## At3g21290, dentin sialophosphoprotein-like protein, Arabidopsis thaliana

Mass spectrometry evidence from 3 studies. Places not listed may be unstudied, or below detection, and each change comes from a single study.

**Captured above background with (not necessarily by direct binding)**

- PININ-TurboID vs TurboID-YFP control — streptavidin pull-downs from 10-day-old Arabidopsis thaliana seedlings — quantified only in PININ-TurboID (n=3)
- RSB-TurboID pull-down vs YFP-TurboID control — streptavidin pull-downs from biotin-treated Arabidopsis thaliana seedlings expressing TurboID fusions — quantified only in RSB-TD (n=3)

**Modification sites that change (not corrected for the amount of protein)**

- S224 and/or S225 phosphorylation (AT3G21290): phosphite vs phosphate-starved — Arabidopsis thaliana suspension cell cultures — 4.1x lower (n=3)
- S224 and/or S225 phosphorylation (AT3G21290): phosphate vs phosphite — Arabidopsis thaliana suspension cell cultures — 6.6x higher (n=3)